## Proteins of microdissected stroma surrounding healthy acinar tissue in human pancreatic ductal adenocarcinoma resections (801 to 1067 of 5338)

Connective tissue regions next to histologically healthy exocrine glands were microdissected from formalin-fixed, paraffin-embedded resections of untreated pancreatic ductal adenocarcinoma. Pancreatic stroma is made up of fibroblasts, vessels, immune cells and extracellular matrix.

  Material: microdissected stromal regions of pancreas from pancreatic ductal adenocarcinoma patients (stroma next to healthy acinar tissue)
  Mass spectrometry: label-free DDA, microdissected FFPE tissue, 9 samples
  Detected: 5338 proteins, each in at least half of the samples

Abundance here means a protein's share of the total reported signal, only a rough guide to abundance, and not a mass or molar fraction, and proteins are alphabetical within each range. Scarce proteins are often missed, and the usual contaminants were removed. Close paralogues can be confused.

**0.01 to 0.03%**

| Gene | Protein id | Name |
| --- | --- | --- |
| ABAT | P80404 | 4-aminobutyrate aminotransferase, mitochondrial |
| ACAA2 | P42765 | 3-ketoacyl-CoA thiolase, mitochondrial |
| ACADM | P11310 | Medium-chain specific acyl-CoA dehydrogenase, mitochondrial |
| ACADS | P16219 | Short-chain specific acyl-CoA dehydrogenase, mitochondrial |
| ADD3 | Q9UEY8 | Gamma-adducin |
| AFG3L2 | Q9Y4W6 | Mitochondrial inner membrane m-AAA protease component AFG3L2 |
| AGT | P01019 | Angiotensinogen |
| AHCYL2 | Q96HN2 | Adenosylhomocysteinase 3 |
| AIFM1 | O95831 | Apoptosis-inducing factor 1, mitochondrial |
| AKR1B10 | O60218 | Aldo-keto reductase family 1 member B10 |
| AKR1E2 | Q96JD6 | 1,5-anhydro-D-fructose reductase |
| ALDH18A1 | P54886 | Delta-1-pyrroline-5-carboxylate synthase |
| ALDOC | P09972 | Fructose-bisphosphate aldolase C |
| AP2M1 | Q96CW1 | AP-2 complex subunit mu |
| AP2S1 | P53680 | AP-2 complex subunit sigma |
| AP3B1 | O00203 | AP-3 complex subunit beta-1 |
| APMAP | Q9HDC9 | Adipocyte plasma membrane-associated protein |
| APOD | P05090 | Apolipoprotein D |
| APOH | P02749 | Beta-2-glycoprotein 1 |
| ARF6 | P62330 | ADP-ribosylation factor 6 |
| ARFGAP2 | Q8N6H7 | ADP-ribosylation factor GTPase-activating protein 2 |
| ARPC3 | O15145 | Actin-related protein 2/3 complex subunit 3 |
| ARPC5 | O15511 | Actin-related protein 2/3 complex subunit 5 |
| ATP13A1 | Q9HD20 | Endoplasmic reticulum transmembrane helix translocase |
| ATP6V1B2 | P21281 | V-type proton ATPase subunit B, brain isoform |
| BCAT2 | O15382 | Branched-chain-amino-acid aminotransferase, mitochondrial |
| C7 | P10643 | Complement component C7 |
| C8A | P07357 | Complement component C8 alpha chain |
| CARS1 | P49589 | Cysteine--tRNA ligase, cytoplasmic |
| CDC42 | P60953 | Cell division control protein 42 homolog |
| CIRBP | Q14011 | Cold-inducible RNA-binding protein |
| CLEC3B | P05452 | Tetranectin |
| CLPTM1 | O96005 | Putative lipid scramblase CLPTM1 |
| CLTA | P09496 | Clathrin light chain A |
| CMPK1 | P30085 | UMP-CMP kinase |
| CNN2 | Q99439 | Calponin-2 |
| COG1 | Q8WTW3 | Conserved oligomeric Golgi complex subunit 1 |
| COL10A1 | Q03692 | Collagen alpha-1(X) chain |
| COL5A2 | P05997 | Collagen alpha-2(V) chain |
| COL8A1 | P27658 | Collagen alpha-1(VIII) chain |
| COLGALT1 | Q8NBJ5 | Procollagen galactosyltransferase 1 |
| CORO1C | Q9ULV4 | Coronin-1C |
| COX5A | P20674 | Cytochrome c oxidase subunit 5A, mitochondrial |
| CRYAB | P02511 | Alpha-crystallin B chain |
| CSTB | P04080 | Cystatin-B |
| CTRB2 | Q6GPI1 | Chymotrypsinogen B2 |
| CTSZ | Q9UBR2 | Cathepsin Z |
| DCTN1 | Q14203 | Dynactin subunit 1 |
| DDB1 | Q16531 | DNA damage-binding protein 1 |
| DECR1 | Q16698 | 2,4-dienoyl-CoA reductase [(3E)-enoyl-CoA-producing], mitochondrial |
| DLD | P09622 | Dihydrolipoyl dehydrogenase, mitochondrial |
| DMAC2L | Q99766 | ATP synthase subunit s, mitochondrial |
| DNAJA4 | Q8WW22 | DnaJ homolog subfamily A member 4 |
| DPM1 | O60762 | Dolichol-phosphate mannosyltransferase subunit 1 |
| ECM1 | Q16610 | Extracellular matrix protein 1 |
| EEF1B2 | P24534 | Elongation factor 1-beta |
| EIF2S1 | P05198 | Eukaryotic translation initiation factor 2 subunit 1 |
| EIF2S2 | P20042 | Eukaryotic translation initiation factor 2 subunit 2 |
| EIF2S3 | P41091 | Eukaryotic translation initiation factor 2 subunit 3 |
| EIF3E | P60228 | Eukaryotic translation initiation factor 3 subunit E |
| EIF3I | Q13347 | Eukaryotic translation initiation factor 3 subunit I |
| EIF4A3 | P38919 | Eukaryotic initiation factor 4A-III |
| EIF4G1 | Q04637 | Eukaryotic translation initiation factor 4 gamma 1 |
| EML4 | Q9HC35 | Echinoderm microtubule-associated protein-like 4 |
| EPPK1 | P58107 | Epiplakin |
| ERAP1 | Q9NZ08 | Endoplasmic reticulum aminopeptidase 1 |
| ERLIN2 | O94905 | Erlin-2 |
| ERO1A | Q96HE7 | ERO1-like protein alpha |
| ESD | P10768 | S-formylglutathione hydrolase |
| ETFA | P13804 | Electron transfer flavoprotein subunit alpha, mitochondrial |
| FAM120A | Q9NZB2 | Constitutive coactivator of PPAR-gamma-like protein 1 |
| FAP | Q12884 | Prolyl endopeptidase FAP |
| FARSB | Q9NSD9 | Phenylalanine--tRNA ligase beta subunit |
| FH | P07954 | Fumarate hydratase, mitochondrial |
| FKBP1A | P62942 | Peptidyl-prolyl cis-trans isomerase FKBP1A |
| FLOT1 | O75955 | Flotillin-1 |
| GART | P22102 | Trifunctional purine biosynthetic protein adenosine-3 |
| GFPT1 | Q06210 | Glutamine--fructose-6-phosphate aminotransferase [isomerizing] 1 |
| GLO1 | Q04760 | Lactoylglutathione lyase |
| GLOD4 | Q9HC38 | Glyoxalase domain-containing protein 4 |
| GNA11 | P29992 | Guanine nucleotide-binding protein subunit alpha-11 |
| GSPT1 | P15170 | Eukaryotic peptide chain release factor GTP-binding subunit ERF3A |
| H1-10 | Q92522 | Histone H1.10 |
| H6PD | O95479 | GDH/6PGL endoplasmic bifunctional protein |
| HDGF | P51858 | Hepatoma-derived growth factor |
| HIP1R | O75146 | Huntingtin-interacting protein 1-related protein |
| HNRNPF | P52597 | Heterogeneous nuclear ribonucleoprotein F |
| HNRNPH2 | P55795 | Heterogeneous nuclear ribonucleoprotein H2 |
| HNRNPR | O43390 | Heterogeneous nuclear ribonucleoprotein R |
| HSPH1 | Q92598 | Heat shock protein 105 kDa |
| IFI16 | Q16666 | Gamma-interferon-inducible protein 16 |
| IGHV4-59 | P01825 | Immunoglobulin heavy variable 4-59 |
| IGKV3-20 | P01619 | Immunoglobulin kappa variable 3-20 |
| JCHAIN | P01591 | Immunoglobulin J chain |
| LAMP1 | P11279 | Lysosome-associated membrane glycoprotein 1 |
| LAMP2 | P13473 | Lysosome-associated membrane glycoprotein 2 |
| LETM1 | O95202 | Mitochondrial proton/calcium exchanger protein |
| LIMA1 | Q9UHB6 | LIM domain and actin-binding protein 1 |
| LMO7 | Q8WWI1 | LIM domain only protein 7 |
| LONP1 | P36776 | Lon protease homolog, mitochondrial |
| LSM7 | Q9UK45 | U6 snRNA-associated Sm-like protein LSm7 |
| LYZ | P61626 | Lysozyme C |
| MACF1 | Q9UPN3 | Microtubule-actin cross-linking factor 1, isoforms 1/2/3/4/5 |
| MAOB | P27338 | Amine oxidase [flavin-containing] B |
| MAP1S | Q66K74 | Microtubule-associated protein 1S |
| MARCKS | P29966 | Myristoylated alanine-rich C-kinase substrate |
| MGMT | P16455 | Methylated-DNA--protein-cysteine methyltransferase |
| MTDH | Q86UE4 | Protein LYRIC |
| NARS1 | O43776 | Asparagine--tRNA ligase, cytoplasmic |
| NDUFS1 | P28331 | NADH-ubiquinone oxidoreductase 75 kDa subunit, mitochondrial |
| NIBAN1 | Q9BZQ8 | Protein Niban 1 |
| NNT | Q13423 | NAD(P) transhydrogenase, mitochondrial |
| NQO1 | P15559 | NAD(P)H dehydrogenase [quinone] 1 |
| OTUB1 | Q96FW1 | Ubiquitin thioesterase OTUB1 |
| PABPC4 | Q13310 | Polyadenylate-binding protein 4 |
| PCCB | P05166 | Propionyl-CoA carboxylase beta chain, mitochondrial |
| PCYOX1 | Q9UHG3 | Prenylcysteine oxidase 1 |
| PDIA5 | Q14554 | Protein disulfide-isomerase A5 |
| PDLIM3 | Q53GG5 | PDZ and LIM domain protein 3 |
| PDLIM7 | Q9NR12 | PDZ and LIM domain protein 7 |
| PDXK | O00764 | Pyridoxal kinase |
| PGLS | O95336 | 6-phosphogluconolactonase |
| PGM5 | Q15124 | Phosphoglucomutase-like protein 5 |
| PHGDH | O43175 | D-3-phosphoglycerate dehydrogenase |
| PITHD1 | Q9GZP4 | PITH domain-containing protein 1 |
| PKP1 | Q13835 | Plakophilin-1 |
| PLS1 | Q14651 | Plastin-1 |
| POLR2A | P24928 | DNA-directed RNA polymerase II subunit RPB1 |
| POR | P16435 | NADPH--cytochrome P450 reductase |
| PPP1CB | P62140 | Serine/threonine-protein phosphatase PP1-beta catalytic subunit |
| PPP1R7 | Q15435 | Protein phosphatase 1 regulatory subunit 7 |
| PRKAR2A | P13861 | cAMP-dependent protein kinase type II-alpha regulatory subunit |
| PRPF40A | O75400 | Pre-mRNA-processing factor 40 homolog A |
| PSMA4 | P25789 | Proteasome subunit alpha type-4 |
| PSMC2 | P35998 | 26S proteasome regulatory subunit 7 |
| PSMD11 | O00231 | 26S proteasome non-ATPase regulatory subunit 11 |
| PSMD13 | Q9UNM6 | 26S proteasome non-ATPase regulatory subunit 13 |
| PSMD2 | Q13200 | 26S proteasome non-ATPase regulatory subunit 2 |
| PSMD3 | O43242 | 26S proteasome non-ATPase regulatory subunit 3 |
| PURB | Q96QR8 | Transcriptional regulator protein Pur-beta |
| RAB10 | P61026 | Ras-related protein Rab-10 |
| RAB15 | P59190 | Ras-related protein Rab-15 |
| RAB5C | P51148 | Ras-related protein Rab-5C |
| RAD50 | Q92878 | DNA repair protein RAD50 |
| RALY | Q9UKM9 | RNA-binding protein Raly |
| RCN3 | Q96D15 | Reticulocalbin-3 |
| RNF213 | Q63HN8 | E3 ubiquitin-protein ligase RNF213 |
| RPL10 | P27635 | Large ribosomal subunit protein uL16 |
| RPL11 | P62913 | Large ribosomal subunit protein uL5 |
| RPL23 | P62829 | Large ribosomal subunit protein uL14 |
| RPL9 | P32969 | Large ribosomal subunit protein uL6 |
| RPS12 | P25398 | Small ribosomal subunit protein eS12 |
| RPS17 | P08708 | Small ribosomal subunit protein eS17 |
| RPS5 | P46782 | Small ribosomal subunit protein uS7 |
| S100A13 | Q99584 | Protein S100-A13 |
| SAFB | Q15424 | Scaffold attachment factor B1 |
| SARS1 | P49591 | Serine--tRNA ligase, cytoplasmic |
| SCARB2 | Q14108 | Lysosome membrane protein 2 |
| SDHB | P21912 | Succinate dehydrogenase [ubiquinone] iron-sulfur subunit, mitochondrial |
| SEC23A | Q15436 | Protein transport protein Sec23A |
| SEC23B | Q15437 | Protein transport protein Sec23B |
| SERPINB9 | P50453 | Serpin B9 |
| SF3A1 | Q15459 | Splicing factor 3A subunit 1 |
| SF3B3 | Q15393 | Splicing factor 3B subunit 3 |
| SKIC2 | Q15477 | Superkiller complex protein 2 |
| SLC25A13 | Q9UJS0 | Electrogenic aspartate/glutamate antiporter SLC25A13, mitochondrial |
| SMC3 | Q9UQE7 | Structural maintenance of chromosomes protein 3 |
| SPTBN2 | O15020 | Spectrin beta chain, non-erythrocytic 2 |
| SQOR | Q9Y6N5 | Sulfide:quinone oxidoreductase, mitochondrial |
| SRP68 | Q9UHB9 | Signal recognition particle subunit SRP68 |
| SRSF2 | Q01130 | Serine/arginine-rich splicing factor 2 |
| ST13 | P50502 | Hsc70-interacting protein |
| STAT1 | P42224 | Signal transducer and activator of transcription 1-alpha/beta |
| SYNM | O15061 | Synemin |
| TARS1 | P26639 | Threonine--tRNA ligase 1, cytoplasmic |
| THBS2 | P35442 | Thrombospondin-2 |
| THEM6 | Q8WUY1 | Protein THEM6 |
| THRAP3 | Q9Y2W1 | Thyroid hormone receptor-associated protein 3 |
| TNKS1BP1 | Q9C0C2 | 182 kDa tankyrase-1-binding protein |
| TRAP1 | Q12931 | Heat shock protein 75 kDa, mitochondrial |
| TRIM28 | Q13263 | Transcription intermediary factor 1-beta |
| TUBA4A | P68366 | Tubulin alpha-4A chain |
| TUBB3 | Q13509 | Tubulin beta-3 chain |
| TWF1 | Q12792 | Twinfilin-1 |
| UBXN6 | Q9BZV1 | UBX domain-containing protein 6 |
| UFL1 | O94874 | E3 UFM1-protein ligase 1 |
| UPF1 | Q92900 | Regulator of nonsense transcripts 1 |
| VDAC1 | P21796 | Non-selective voltage-gated ion channel VDAC1 |
| VIRMA | Q69YN4 | Protein virilizer homolog |
| XPO7 | Q9UIA9 | Exportin-7 |

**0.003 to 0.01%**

| Gene | Accession | Description |
| --- | --- | --- |
| ABCE1 | P61221 | ATP-binding cassette sub-family E member 1 |
| AK2 | P54819 | Adenylate kinase 2, mitochondrial |
| AK3 | Q9UIJ7 | GTP:AMP phosphotransferase AK3, mitochondrial |
| ALDH7A1 | P49419 | Alpha-aminoadipic semialdehyde dehydrogenase |
| AMPD3 | Q01432 | AMP deaminase 3 |
| AP2A2 | O94973 | AP-2 complex subunit alpha-2 |
| APEX1 | P27695 | DNA repair nuclease/redox regulator APEX1 |
| API5 | Q9BZZ5 | Apoptosis inhibitor 5 |
| ATAD1 | Q8NBU5 | Outer mitochondrial transmembrane helix translocase |
| ATL3 | Q6DD88 | Atlastin-3 |
| ATP1B1 | P05026 | Sodium/potassium-transporting ATPase subunit beta-1 |
| ATP5F1C | P36542 | ATP synthase F(1) complex subunit gamma, mitochondrial |
| ATP5PO | P48047 | ATP synthase peripheral stalk subunit OSCP, mitochondrial |
| BCAP31 | P51572 | B-cell receptor-associated protein 31 |
| C1QA | P02745 | Complement C1q subcomponent subunit A |
| C1QB | P02746 | Complement C1q subcomponent subunit B |
| CA2 | P00918 | Carbonic anhydrase 2 |
| CCDC6 | Q16204 | Coiled-coil domain-containing protein 6 |
| CES1 | P23141 | Liver carboxylesterase 1 |
| CHMP2A | O43633 | Charged multivesicular body protein 2a |
| CKB | P12277 | Creatine kinase B-type |
| CLIC4 | Q9Y696 | Chloride intracellular channel protein 4 |
| CTBP1 | Q13363 | C-terminal-binding protein 1 |
| DBI | P07108 | Acyl-CoA-binding protein |
| DBN1 | Q16643 | Drebrin |
| EFEMP2 | O95967 | EGF-containing fibulin-like extracellular matrix protein 2 |
| FAM162A | Q96A26 | Protein FAM162A |
| FUBP3 | Q96I24 | Far upstream element-binding protein 3 |
| GDI1 | P31150 | Rab GDP dissociation inhibitor alpha |
| GGT5 | P36269 | Glutathione hydrolase 5 proenzyme |
| H2AC6 | Q93077 | Histone H2A type 1-C |
| HARS1 | P12081 | Histidine--tRNA ligase, cytoplasmic |
| HNRNPL | P14866 | Heterogeneous nuclear ribonucleoprotein L |
| HNRNPUL2 | Q1KMD3 | Heterogeneous nuclear ribonucleoprotein U-like protein 2 |
| IDH3A | P50213 | Isocitrate dehydrogenase [NAD] subunit alpha, mitochondrial |
| IGKV2-40 | A0A087WW87 | Immunoglobulin kappa variable 2-40 |
| IGKV3D-20 | A0A0C4DH25 | Immunoglobulin kappa variable 3D-20 |
| IGLC3 | P0DOY3 | Immunoglobulin lambda constant 3 |
| KANK2 | Q63ZY3 | KN motif and ankyrin repeat domain-containing protein 2 |
| KIF13B | Q9NQT8 | Kinesin-like protein KIF13B |
| LGALS4 | P56470 | Galectin-4 |
| LMCD1 | Q9NZU5 | LIM and cysteine-rich domains protein 1 |
| LRPAP1 | P30533 | Alpha-2-macroglobulin receptor-associated protein |
| MAPRE1 | Q15691 | Microtubule-associated protein RP/EB family member 1 |
| MFN2 | O95140 | Mitofusin-2 |
| NAMPT | P43490 | Nicotinamide phosphoribosyltransferase |
| NEK9 | Q8TD19 | Serine/threonine-protein kinase Nek9 |
| NES | P48681 | Nestin |
| NEXN | Q0ZGT2 | Nexilin |
| NUP93 | Q8N1F7 | Nuclear pore complex protein Nup93 |
| PNP | P00491 | Purine nucleoside phosphorylase |
| PRAF2 | O60831 | PRA1 family protein 2 |
| PRPF19 | Q9UMS4 | Pre-mRNA-processing factor 19 |
| PSMA5 | P28066 | Proteasome subunit alpha type-5 |
| PSMB2 | P49721 | Proteasome subunit beta type-2 |
| PSMB4 | P28070 | Proteasome subunit beta type-4 |
| PSMC5 | P62195 | 26S proteasome regulatory subunit 8 |
| PSMD5 | Q16401 | 26S proteasome non-ATPase regulatory subunit 5 |
| RBM39 | Q14498 | RNA-binding protein 39 |
| RBP1 | P09455 | Retinol-binding protein 1 |
| RPL19 | P84098 | Large ribosomal subunit protein eL19 |
| RPL24 | P83731 | Large ribosomal subunit protein eL24 |
| RPLP1 | P05386 | Large ribosomal subunit protein P1 |
| RPS15 | P62841 | Small ribosomal subunit protein uS19 |
| RRAS | P10301 | Ras-related protein R-Ras |
| SHMT2 | P34897 | Serine hydroxymethyltransferase, mitochondrial |
| SNX3 | O60493 | Sorting nexin-3 |
| SORBS2 | O94875 | Sorbin and SH3 domain-containing protein 2 |
| SPR | P35270 | Sepiapterin reductase |
| SRSF7 | Q16629 | Serine/arginine-rich splicing factor 7 |
| STOM | P27105 | Stomatin |
| SYNPO2 | Q9UMS6 | Synaptopodin-2 |
| TIMP1 | P01033 | Metalloproteinase inhibitor 1 |
| TMED9 | Q9BVK6 | Transmembrane emp24 domain-containing protein 9 |
| TMEM104 | Q8NE00 | Transmembrane protein 104 |
| TPT1 | P13693 | Translationally-controlled tumor protein |
| TUBB2A | Q13885 | Tubulin beta-2A chain |